Title: Caenorhabditis elegans UDP-glucose 4-epimerase (gale-1) [Q564Q1]

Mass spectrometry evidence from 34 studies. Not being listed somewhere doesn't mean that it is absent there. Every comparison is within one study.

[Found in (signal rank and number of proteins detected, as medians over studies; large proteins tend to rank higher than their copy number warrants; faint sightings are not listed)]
  gravid adult  #330 of 3400 (1 study)
  larva  #360 of 3300 (1 study)
  whole body  #650 of 5100 (9 studies, middle half 440 to 840)
  L4 larva  #670 of 3800 (2 studies, 560 to 770)
  whole animal  #770 of 4700 (4 studies, 200 to 930)
  dauer larva  #640 of 3100 (1 study)
  intestine  #540 of 2100 (1 study)
  gonad  #720 of 2500 (1 study)
  whole organism  #940 of 4100 (6 studies, 540 to 1600)
  young adult  #850 of 3000 (4 studies, 440 to 1500)
  adult worm  #900 of 2100 (1 study)
  embryo  #890 of 1900 (1 study)
  whole worm  #980 of 1400 (1 study)

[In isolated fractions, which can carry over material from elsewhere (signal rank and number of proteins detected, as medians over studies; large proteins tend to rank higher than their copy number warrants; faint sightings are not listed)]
  whole animal, insoluble fraction  #750 of 3900 (1 study)
  whole-animal lysate, soluble fraction  #860 of 4000 (1 study)
  whole-animal lysate, insoluble fraction  #700 of 2700 (1 study)
  L4 larva, mitochondria  #1700 of 5900 (1 study)

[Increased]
  L3 larvae (exiting dauer) vs dauer larvae [whole daf-2(e1370) mutant Caenorhabditis elegans larvae]: 2.4x (n=3)
  day 5 vs day 1 of adulthood, wild type [whole adult C. elegans worms]: 8.8x (n=4)
  day 15 vs day 1 of adulthood, wild type [whole adult C. elegans worms]: 4.4x (n=4)

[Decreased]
  adult day 10 vs adult day 1 [single whole adult Caenorhabditis elegans worms]: 2.6x (n=10)
  adult day 5 vs adult day 1 [single whole adult Caenorhabditis elegans worms]: 1.5x (n=11)
  adult day 10 vs adult day 5 [single whole adult Caenorhabditis elegans worms]: 1.8x (n=10)
  day 6 vs day 0, wild type [insoluble protein aggregates from Caenorhabditis elegans]: 1.9x (n=3)
  ufd-3 mutant vs wild type [whole Caenorhabditis elegans worms]: 1.6x (n=3)
  added Sip1 vs no added chaperone [soluble fraction of lysate from non-synchronized hsp-17 deletion Caenorhabditis elegans heated at 37 °C]: 1.5x (n=4)
  tif-1A RNAi vs control RNAi at adult day 12 [whole adult Caenorhabditis elegans worms fed E. coli HT115]: 1.7x (n=5)
  adult day 12 vs adult day 2, both control RNAi [whole adult Caenorhabditis elegans worms fed E. coli HT115]: 2.6x (n=5)

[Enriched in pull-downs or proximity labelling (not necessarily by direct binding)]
  TurboID::PRG-1 pull-down vs TurboID::PIE-1 3'UTR control [TurboID proximity-labelling pull-downs from adult Caenorhabditis elegans]: 3x (n=3)
  SUTU-7::TurboID pull-down vs SEC-61.B TurboID control [streptavidin pull-downs of biotinylated proteins from whole L4/young adult Caenorhabditis elegans MP3 strain]: 2.1x (n=3)
  SUTU-7::TurboID pull-down in maco-1 mutant vs SEC-61.B TurboID control [streptavidin pull-downs of biotinylated proteins from whole L4/young adult Caenorhabditis elegans MP3 strain]: 2.2x (n=3)